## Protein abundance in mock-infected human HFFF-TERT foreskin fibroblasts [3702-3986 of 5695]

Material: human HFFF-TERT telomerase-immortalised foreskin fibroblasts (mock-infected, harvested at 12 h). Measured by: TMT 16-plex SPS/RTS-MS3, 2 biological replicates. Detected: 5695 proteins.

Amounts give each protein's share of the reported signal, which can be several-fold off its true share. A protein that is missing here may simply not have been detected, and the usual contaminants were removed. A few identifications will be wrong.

KCTD10: 38 ppm; IRF2BPL: 38 ppm; ZMYND8: 38 ppm; MYO9A: 38 ppm; CNRIP1: 38 ppm; PRKD1: 38 ppm; QTRT2: 38 ppm; SNAPIN: 38 ppm; ARGLU1: 38 ppm; CACTIN: 38 ppm; DMAC2L: 38 ppm; RPL26: 38 ppm; ATE1: 38 ppm; RANBP6: 38 ppm; POLR3F: 38 ppm; SPATS2: 38 ppm; OSTC: 38 ppm; CANT1: 38 ppm; TSEN34: 38 ppm; MPHOSPH6: 38 ppm; MED12: 38 ppm; KDELR3: 38 ppm; MTMR9: 38 ppm; ITSN1: 38 ppm; CYB5B: 38 ppm.
MZT2A: 38 ppm; RPS6KA6: 38 ppm; SCAMP3: 38 ppm; NEDD4L: 38 ppm; KIF3B: 38 ppm; RAP2C: 38 ppm; ARSK: 38 ppm; RPE: 38 ppm; CRYZL1: 38 ppm; GATAD2B: 38 ppm; TACC2: 38 ppm; SMNDC1: 38 ppm; BRCA1: 37 ppm, found in 1 of 2; WARS2: 37 ppm; SETDB1: 37 ppm; XXYLT1: 37 ppm; TLE4: 37 ppm; OTUD6B: 37 ppm; ATF7IP: 37 ppm; ISCU: 37 ppm; UBXN1: 37 ppm; FCHSD2: 37 ppm; TRMT1L: 37 ppm; KDM5A: 37 ppm; RPUSD2: 37 ppm.
MTX1: 37 ppm; SMARCB1: 37 ppm; PPP3CB: 37 ppm; GSTT1: 37 ppm; MED1: 37 ppm; MAPKAPK3: 37 ppm; SDF2L1: 37 ppm; RABL3: 37 ppm; C3: 37 ppm; SARS2: 37 ppm; CAB39L: 37 ppm; SCFD2: 37 ppm; HDHD2: 37 ppm; UBE2L6: 37 ppm; ZER1: 37 ppm; REEP4: 37 ppm; RPS29: 37 ppm; MAD1L1: 37 ppm; AKT1S1: 37 ppm; IRF2BP1: 37 ppm; ITGA11: 37 ppm; DLC1: 37 ppm; HELZ: 37 ppm; GNA11: 37 ppm; PBRM1: 37 ppm.
TIMM10: 37 ppm; TRA2A: 37 ppm; AAR2: 37 ppm; POSTN: 37 ppm; SEL1L: 37 ppm; QSER1: 37 ppm; SGPL1: 37 ppm; NDUFA6: 37 ppm; TUT4: 37 ppm; RPTOR: 37 ppm; SUPV3L1: 36 ppm; NTMT1: 36 ppm; ILKAP: 36 ppm; PARVB: 36 ppm; NARS2: 36 ppm; DDX51: 36 ppm; EMC4: 36 ppm; DENND10: 36 ppm; OTUD4: 36 ppm; ITPR2: 36 ppm; ATG12: 36 ppm; MRPL21: 36 ppm; SCAF8: 36 ppm; MRPS34: 36 ppm; CDC42EP1: 36 ppm.
POMK: 36 ppm; HDAC3: 36 ppm; TAP2: 36 ppm; TBC1D13: 36 ppm; PIP4K2C: 36 ppm; CPXM2: 36 ppm; S100A2: 36 ppm, found in 1 of 2; PC: 36 ppm; FOSL1: 36 ppm; LIMS2: 36 ppm; ARHGEF11: 36 ppm; DSCC1: 36 ppm, found in 1 of 2; OLFML3: 36 ppm; NOC4L: 36 ppm; TFPI: 36 ppm; AKAP12: 36 ppm; MASTL: 36 ppm; SSNA1: 36 ppm; BRWD1: 36 ppm; NMNAT1: 36 ppm; SLFN11: 36 ppm; NOL6: 36 ppm; RBM7: 36 ppm; SLX9: 36 ppm; ANAPC5: 36 ppm.
UPF3B: 36 ppm; NAT1: 36 ppm; GINS3: 36 ppm; GTF3C2: 36 ppm; CHLSN: 36 ppm; TBC1D8: 35 ppm; YBEY: 35 ppm; UBAP2: 35 ppm; FMNL2: 35 ppm; RPS27A: 35 ppm; CNOT10: 35 ppm; TRIM23: 35 ppm; GNA13: 35 ppm; LRRC8D: 35 ppm; DSN1: 35 ppm; ZMYM4: 35 ppm; MINDY3: 35 ppm; CCZ1B: 35 ppm; MMP2: 35 ppm; PPP1R2: 35 ppm; MTMR6: 35 ppm; SHTN1: 35 ppm; ADPGK: 35 ppm; PLEKHA5: 35 ppm; CDKAL1: 35 ppm.
DPY19L1: 35 ppm; USP33: 35 ppm; LSM3: 35 ppm; CDH13: 35 ppm; BLM: 35 ppm; DNAJA3: 35 ppm; GPR107: 35 ppm; LRRC8C: 35 ppm; DGUOK: 35 ppm; TRMU: 35 ppm; SRFBP1: 35 ppm; MRPL16: 35 ppm; GIT2: 35 ppm; SBNO1: 35 ppm; GATB: 35 ppm; PTPN9: 35 ppm; TFB2M: 35 ppm; CWC27: 35 ppm; FKBP1A: 35 ppm; STAG1: 35 ppm; GPS2: 35 ppm; SENP3: 35 ppm; DNTTIP1: 35 ppm; SRA1: 35 ppm; ZC2HC1A: 35 ppm.
PRPF39: 35 ppm; RRAD: 34 ppm; NME7: 34 ppm; CEP63: 34 ppm; DPY30: 34 ppm; TECPR2: 34 ppm; LPGAT1: 34 ppm; PHLDA3: 34 ppm; TBCEL: 34 ppm; TP53I11: 34 ppm; IL6ST: 34 ppm; FAM120C: 34 ppm; TRO: 34 ppm; SLMAP: 34 ppm; GID8: 34 ppm; DAB2IP: 34 ppm; LAMTOR3: 34 ppm; TFE3: 34 ppm; OSBPL5: 34 ppm; VPS52: 34 ppm; DHCR7: 34 ppm; EZH2: 34 ppm; HAUS1: 34 ppm; MTSS2: 34 ppm; ARMCX2: 34 ppm.
CAMKK2: 34 ppm; AP1S2: 34 ppm; MRPL43: 34 ppm; TUT7: 34 ppm; MOB4: 34 ppm; ZC3H11A: 34 ppm; PRORP: 34 ppm; CHTOP: 34 ppm; CNOT7: 34 ppm; VPS37B: 34 ppm; TGFBRAP1: 34 ppm; SYNM: 34 ppm; UBE2E3: 34 ppm; ERGIC1: 34 ppm; ANKRD13A: 34 ppm; TBC1D22A: 34 ppm; AFG1L: 34 ppm; FNTB: 34 ppm; CD55: 34 ppm; GLIPR1: 33 ppm; PINX1: 33 ppm; TCEAL4: 33 ppm; SMARCA2: 33 ppm; PI4KA: 33 ppm; INPP1: 33 ppm.
PHYH: 33 ppm; PLCD1: 33 ppm; PHACTR4: 33 ppm; TIMM8A: 33 ppm; TBP: 33 ppm; FZD6: 33 ppm; PLXND1: 33 ppm; B2M: 33 ppm; PLCH1: 33 ppm; FUNDC2: 33 ppm; ENO3: 33 ppm; SMC6: 33 ppm; DCTPP1: 33 ppm; MYD88: 33 ppm; CASK: 33 ppm; GSDMD: 33 ppm; GATC: 33 ppm; ARPP19: 33 ppm; FRG1: 33 ppm; URB2: 33 ppm; ERCC5: 33 ppm; ATP1B1: 33 ppm; FUCA2: 33 ppm; LIG4: 33 ppm; CENPB: 33 ppm.
CDK16: 33 ppm; ERGIC2: 33 ppm; TTI2: 33 ppm; GMPPB: 33 ppm; FADS1: 33 ppm; FGD4: 33 ppm; ARHGAP24: 33 ppm; GTF2H3: 33 ppm; FCF1: 33 ppm; LYSMD1: 33 ppm, found in 1 of 2; CTU2: 33 ppm; SLC12A6: 32 ppm; HAUS3: 32 ppm; CHD6: 32 ppm, found in 1 of 2; NACC1: 32 ppm; WDR18: 32 ppm; ATP5F1D: 32 ppm; WDR35: 32 ppm; NAXD: 32 ppm; RING1: 32 ppm; MSRA: 32 ppm; MTHFS: 32 ppm; DDX19A: 32 ppm; PWP2: 32 ppm; ZC3H14: 32 ppm.
GCFC2: 32 ppm; RAB31: 32 ppm; TOMM6: 32 ppm; SVEP1: 32 ppm; TRIM24: 32 ppm; ELAVL4: 32 ppm; DHRS7B: 32 ppm; EIF4ENIF1: 32 ppm; CDK6: 32 ppm; NCAPG2: 32 ppm.